== SAOUHSC_02636 (Transcriptional regulator, MarR family) in Staphylococcus aureus ==

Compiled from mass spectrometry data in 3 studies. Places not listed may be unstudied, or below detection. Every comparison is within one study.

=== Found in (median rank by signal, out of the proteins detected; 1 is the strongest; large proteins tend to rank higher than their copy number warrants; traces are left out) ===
cultured cells [rank 910 of 1400 (2 studies, 880 to 950)]

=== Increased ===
monensin-resistant mutant 3 vs susceptible parent strain, in Staphylococcus aureus USA300 JE2 strains grown in Mueller-Hinton broth: 1.4x (n=2)

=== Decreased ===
A549 cell infection environment vs TSB medium, in ciprofloxacin-sensitive Staphylococcus aureus (strain NCTC 8325 background): 1.9x (n=3)
monensin-resistant mutant 2 vs susceptible parent strain, in Staphylococcus aureus USA300 JE2 strains grown in Mueller-Hinton broth: 1.3x (n=2)
monensin-resistant mutant 4 vs susceptible parent strain, in Staphylococcus aureus USA300 JE2 strains grown in Mueller-Hinton broth: 1.5x (n=2)